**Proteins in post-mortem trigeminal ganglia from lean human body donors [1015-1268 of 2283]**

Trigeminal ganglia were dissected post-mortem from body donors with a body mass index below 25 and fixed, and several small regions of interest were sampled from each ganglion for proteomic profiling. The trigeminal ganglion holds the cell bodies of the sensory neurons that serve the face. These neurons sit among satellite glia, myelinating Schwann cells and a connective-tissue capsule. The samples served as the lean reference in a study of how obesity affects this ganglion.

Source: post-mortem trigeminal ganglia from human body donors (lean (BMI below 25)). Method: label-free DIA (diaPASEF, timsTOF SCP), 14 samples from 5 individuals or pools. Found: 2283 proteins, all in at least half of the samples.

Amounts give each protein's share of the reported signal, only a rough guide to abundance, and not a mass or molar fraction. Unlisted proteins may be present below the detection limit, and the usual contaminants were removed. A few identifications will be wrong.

gene name	description	abundance (ppm)
CACYBP	Calcyclin-binding protein	90
SCARB2	Lysosome membrane protein 2	90
PGM3	Phosphoacetylglucosamine mutase	90
SSB	Lupus La protein	90
VIT	Vitrin	90
CAV1	Caveolin-1	90
TPR	Nucleoprotein TPR	90
RUVBL1	RuvB-like 1	89
DDX6	Probable ATP-dependent RNA helicase DDX6	89
MOGS	Mannosyl-oligosaccharide glucosidase	89
TJP2	Tight junction protein 2	89
SLC25A24	Mitochondrial adenyl nucleotide antiporter SLC25A24	89
DHX15	ATP-dependent RNA helicase DHX15	89
ANP32A	Acidic leucine-rich nuclear phosphoprotein 32 family member A	89
DDX1	ATP-dependent RNA helicase DDX1	89
ACY1	Aminoacylase-1	89
S100A13	Protein S100-A13	89
FKBP1A	Peptidyl-prolyl cis-trans isomerase FKBP1A	88
STOML2	Stomatin-like protein 2, mitochondrial	88
ITGA1	Integrin alpha-1	88
MAP1A	Microtubule-associated protein 1A	88
PSMD3	26S proteasome non-ATPase regulatory subunit 3	87
LNPK	Endoplasmic reticulum junction formation protein lunapark	87
PSMA7	Proteasome subunit alpha type-7	87
PRKAR1A	cAMP-dependent protein kinase type I-alpha regulatory subunit	87
HPCAL1	Hippocalcin-like protein 1	87
FDXR	NADPH:adrenodoxin oxidoreductase, mitochondrial	87
CARS1	Cysteine--tRNA ligase, cytoplasmic	87
EMD	Emerin	87
CTBP1	C-terminal-binding protein 1	86
PRKDC	DNA-dependent protein kinase catalytic subunit	86
SDCBP	Syntenin-1	86
ATP6V1E1	V-type proton ATPase subunit E 1	86
ATAD3B	ATPase family AAA domain-containing protein 3B	86
SERPINB9	Serpin B9	86
NHERF2	Na(+)/H(+) exchange regulatory cofactor NHE-RF2	85
ALYREF	THO complex subunit 4	85
RRBP1	Ribosome-binding protein 1	85
PCYT2	Ethanolamine-phosphate cytidylyltransferase	85
RPL18A	Large ribosomal subunit protein eL20	85
H6PD	GDH/6PGL endoplasmic bifunctional protein	85
PRMT1	Protein arginine N-methyltransferase 1	85
MPO	Myeloperoxidase	85
SERPINB1	Leukocyte elastase inhibitor	84
LRPPRC	Leucine-rich PPR motif-containing protein, mitochondrial	84
ASPA	Aspartoacylase	84
STX1B	Syntaxin-1B	84
TXNDC5	Thioredoxin domain-containing protein 5	84
PFDN2	Prefoldin subunit 2	84
DNAJB4	DnaJ homolog subfamily B member 4	84
AGL	Glycogen debranching enzyme	84
GJC3	Gap junction gamma-3 protein	84
FAH	Fumarylacetoacetase	83
MYOF	Myoferlin	83
TBCB	Tubulin-folding cofactor B	83
AP2B1	AP-2 complex subunit beta	83
GPX1	Glutathione peroxidase 1	83
SF3A1	Splicing factor 3A subunit 1	83
FARSB	Phenylalanine--tRNA ligase beta subunit	83
CES1	Liver carboxylesterase 1	83
NHERF1	Na(+)/H(+) exchange regulatory cofactor NHE-RF1	83
C2	Complement C2	83
STEAP4	Metalloreductase STEAP4	83
ILF3	Interleukin enhancer-binding factor 3	83
CFL2	Cofilin-2	82
NME2	Nucleoside diphosphate kinase B	82
SUCLG2	Succinate--CoA ligase [GDP-forming] subunit beta, mitochondrial	82
PSMA4	Proteasome subunit alpha type-4	82
EEA1	Early endosome antigen 1	82
WARS1	Tryptophan--tRNA ligase, cytoplasmic	82
ADAM10	Disintegrin and metalloproteinase domain-containing protein 10	82
AFG3L2	Mitochondrial inner membrane m-AAA protease component AFG3L2	82
NDRG2	Protein NDRG2	82
GIMAP4	GTPase IMAP family member 4	82
ILF2	Interleukin enhancer-binding factor 2	81
ATP6V1G1	V-type proton ATPase subunit G 1	81
FKBP5	Peptidyl-prolyl cis-trans isomerase FKBP5	81
ADH1C	Alcohol dehydrogenase 1C	81
RTCB	RNA-splicing ligase RtcB homolog	81
CISD2	CDGSH iron-sulfur domain-containing protein 2	81
SFXN3	Sideroflexin-3	81
CRYL1	Lambda-crystallin homolog	81
CD5L	CD5 antigen-like	81
PA2G4	Proliferation-associated protein 2G4	80
CTTN	Src substrate cortactin	80
ARHGAP1	Rho GTPase-activating protein 1	80
CTNNA1	Catenin alpha-1	80
GNAI3	Guanine nucleotide-binding protein G(i) subunit alpha-3	80
GSTT1	Glutathione S-transferase theta-1	80
NCSTN	Nicastrin	80
NDUFB10	NADH dehydrogenase [ubiquinone] 1 beta subcomplex subunit 10	79
RO60	RNA-binding protein RO60	79
CARHSP1	Calcium-regulated heat-stable protein 1	79
RAB5B	Ras-related protein Rab-5B	79
ATP6V1H	V-type proton ATPase subunit H	79
GBP1	Guanylate-binding protein 1	79
DES	Desmin	79
PLEKHB1	Pleckstrin homology domain-containing family B member 1	78
ATP5MG	ATP synthase F(0) complex subunit g, mitochondrial	78
ASAH1	Acid ceramidase	78
USO1	General vesicular transport factor p115	78
MCAM	Cell surface glycoprotein MUC18	78
USP7	Ubiquitin carboxyl-terminal hydrolase 7	78
EPS15	Epidermal growth factor receptor substrate 15	78
ABAT	4-aminobutyrate aminotransferase, mitochondrial	78
MFGE8	Lactadherin	77
GSR	Glutathione reductase, mitochondrial	77
FAHD2A	Oxaloacetate tautomerase FAHD2A, mitochondrial	77
SNRPD1	Small nuclear ribonucleoprotein Sm D1	77
GCA	Grancalcin	77
LAMP1	Lysosome-associated membrane glycoprotein 1	77
YKT6	Synaptobrevin homolog YKT6	77
NTPCR	Cancer-related nucleoside-triphosphatase	77
ATL3	Atlastin-3	77
ABHD10	Palmitoyl-protein thioesterase ABHD10, mitochondrial	77
SLC25A12	Electrogenic aspartate/glutamate antiporter SLC25A12, mitochondrial	77
COPB1	Coatomer subunit beta	77
HIBCH	3-hydroxyisobutyryl-CoA hydrolase, mitochondrial	77
PROS1	Vitamin K-dependent protein S	77
WASF2	Actin-binding protein WASF2	76
SYNJ2BP	Synaptojanin-2-binding protein	76
KARS1	Lysine--tRNA ligase	76
S100A9	Protein S100-A9	76
DPYSL4	Dihydropyrimidinase-related protein 4	76
IMPDH2	Inosine-5'-monophosphate dehydrogenase 2	76
UBE2K	Ubiquitin-conjugating enzyme E2 K	76
SULT1A1	Sulfotransferase 1A1	76
TMT1A	Thiol S-methyltransferase TMT1A	76
EIF3D	Eukaryotic translation initiation factor 3 subunit D	76
SUN2	SUN domain-containing protein 2	76
PSMD2	26S proteasome non-ATPase regulatory subunit 2	76
VAMP2/VAMP3	Vesicle-associated membrane protein 2	76
SRSF9	Serine/arginine-rich splicing factor 9	75
PDIA4	Protein disulfide-isomerase A4	75
DST	Dystonin	75
FN3K	Fructosamine-3-kinase	75
PDXP	Chronophin	75
CMAS	N-acylneuraminate cytidylyltransferase	75
HMGB2	High mobility group protein B2	75
PGAM1	Phosphoglycerate mutase 1	75
SNX2	Sorting nexin-2	74
TXNRD1	Thioredoxin reductase 1, cytoplasmic	74
PSMF1	Proteasome inhibitor PI31 subunit	74
MTPN	Myotrophin	74
OSBP	Oxysterol-binding protein 1	74
JAM2	Junctional adhesion molecule B	74
PRNP	Major prion protein	74
PTX3	Pentraxin-related protein PTX3	74
EIF2S1	Eukaryotic translation initiation factor 2 subunit 1	74
PBXIP1	Pre-B-cell leukemia transcription factor-interacting protein 1	74
RUFY3	Protein RUFY3	74
XPO1	Exportin-1	74
LSAMP	Limbic system-associated membrane protein	74
ARHGAP17	Rho GTPase-activating protein 17	74
SNRNP70	U1 small nuclear ribonucleoprotein 70 kDa	73
TBCA	Tubulin-specific chaperone A	73
TRIM28	Transcription intermediary factor 1-beta	73
VBP1	Prefoldin subunit 3	73
MECP2	Methyl-CpG-binding protein 2	73
GPM6A	Neuronal membrane glycoprotein M6-a	73
EIF4A3	Eukaryotic initiation factor 4A-III	73
CMBL	Carboxymethylenebutenolidase homolog	73
DARS1	Aspartate--tRNA ligase, cytoplasmic	73
LCMT1	Leucine carboxyl methyltransferase 1	73
LIN7C	Protein lin-7 homolog C	73
SEC23A	Protein transport protein Sec23A	73
SNX1	Sorting nexin-1	73
COL5A2	Collagen alpha-2(V) chain	72
BAG6	Large proline-rich protein BAG6	72
ACSL1	Long-chain-fatty-acid--CoA ligase 1	72
GATD1	Glutamine amidotransferase-like class 1 domain-containing protein 1	72
CKAP4	Cytoskeleton-associated protein 4	72
CSNK2A1	Casein kinase II subunit alpha	72
OAT	Ornithine aminotransferase, mitochondrial	72
PACSIN3	Protein kinase C and casein kinase substrate in neurons protein 3	71
ATP2A2	Sarcoplasmic/endoplasmic reticulum calcium ATPase 2	71
AUH	Methylglutaconyl-CoA hydratase, mitochondrial	71
ITGB2	Integrin beta-2	71
AARS1	Alanine--tRNA ligase, cytoplasmic	71
HNRNPL	Heterogeneous nuclear ribonucleoprotein L	71
PYGL	Glycogen phosphorylase, liver form	71
PSMD1	26S proteasome non-ATPase regulatory subunit 1	71
SNX27	Sorting nexin-27	71
DDB1	DNA damage-binding protein 1	70
NACA	Nascent polypeptide-associated complex subunit alpha, muscle-specific form	70
MX1	Interferon-induced GTP-binding protein Mx1	70
SERPINH1	Serpin H1	70
FUBP3	Far upstream element-binding protein 3	70
PSMC2	26S proteasome regulatory subunit 7	70
NUDT16	U8 snoRNA-decapping enzyme	70
PREP	Prolyl endopeptidase	70
NAP1L1	Nucleosome assembly protein 1-like 1	70
ARPC5L	Actin-related protein 2/3 complex subunit 5-like protein	70
REEP5	Receptor expression-enhancing protein 5	70
CD44	CD44 antigen	70
PCBD1	Pterin-4-alpha-carbinolamine dehydratase	70
ALDH3A2	Aldehyde dehydrogenase family 3 member A2	70
PSMB3	Proteasome subunit beta type-3	69
BAG3	BAG family molecular chaperone regulator 3	69
UBE4A	Ubiquitin conjugation factor E4 A	69
RBBP4	Histone-binding protein RBBP4	69
LEMD2	LEM domain-containing protein 2	69
PSMC6	26S proteasome regulatory subunit 10B	69
GNAI1	Guanine nucleotide-binding protein G(i) subunit alpha-1	69
CORO1C	Coronin-1C	69
HDGFL3	Hepatoma-derived growth factor-related protein 3	69
SEPTIN10	Septin-10	69
CNTNAP1	Contactin-associated protein 1	69
COPE	Coatomer subunit epsilon	69
TUBG1	Tubulin gamma-1 chain	68
VDAC1	Non-selective voltage-gated ion channel VDAC1	68
CHL1	Neural cell adhesion molecule L1-like protein	68
SLC3A2	Amino acid transporter heavy chain SLC3A2	68
NIPSNAP1	Protein NipSnap homolog 1	68
KHDRBS1	KH domain-containing, RNA-binding, signal transduction-associated protein 1	68
TOM1L2	TOM1-like protein 2	68
PSIP1	PC4 and SFRS1-interacting protein	68
ERP29	Endoplasmic reticulum resident protein 29	68
CRIP2	Cysteine-rich protein 2	68
EIF4G1	Eukaryotic translation initiation factor 4 gamma 1	68
ANP32E	Acidic leucine-rich nuclear phosphoprotein 32 family member E	68
PRKAR2A	cAMP-dependent protein kinase type II-alpha regulatory subunit	68
DCLK1	Serine/threonine-protein kinase DCLK1	67
HEPACAM	Hepatic and glial cell adhesion molecule	67
GPX4	Phospholipid hydroperoxide glutathione peroxidase GPX4	67
SAMM50	Sorting and assembly machinery component 50 homolog	67
NSFL1C	NSFL1 cofactor p47	67
RNASE3	Eosinophil cationic protein	67
ARF6	ADP-ribosylation factor 6	67
ME2	NAD-dependent malic enzyme, mitochondrial	67
MYL4	Myosin light chain 4	67
EPS15L1	Epidermal growth factor receptor substrate 15-like 1	67
ATP6V1D	V-type proton ATPase subunit D	67
NUDT5	ADP-sugar pyrophosphatase	67
VWA5A	von Willebrand factor A domain-containing protein 5A	67
IVD	Isovaleryl-CoA dehydrogenase, mitochondrial	67
PIP4K2A	Phosphatidylinositol 5-phosphate 4-kinase type-2 alpha	67
SNX3	Sorting nexin-3	67
AIFM1	Apoptosis-inducing factor 1, mitochondrial	67
STX7	Syntaxin-7	67
PDXK	Pyridoxal kinase	67
EFEMP1	EGF-containing fibulin-like extracellular matrix protein 1	66
NDUFS8	NADH dehydrogenase [ubiquinone] iron-sulfur protein 8, mitochondrial	66
DYSF	Dysferlin	66
CHMP2A	Charged multivesicular body protein 2a	66
NDUFA9	NADH dehydrogenase [ubiquinone] 1 alpha subcomplex subunit 9, mitochondrial	66
FKBP3	Peptidyl-prolyl cis-trans isomerase FKBP3	66
CDC37	Hsp90 co-chaperone Cdc37	66
FNTA	Protein farnesyltransferase/geranylgeranyltransferase type-1 subunit alpha	66
NUCB1	Nucleobindin-1	66
CAB39L	Calcium-binding protein 39-like	66
HNRNPAB	Heterogeneous nuclear ribonucleoprotein A/B	66
DCTN4	Dynactin subunit 4	66
SCRN2	Secernin-2	65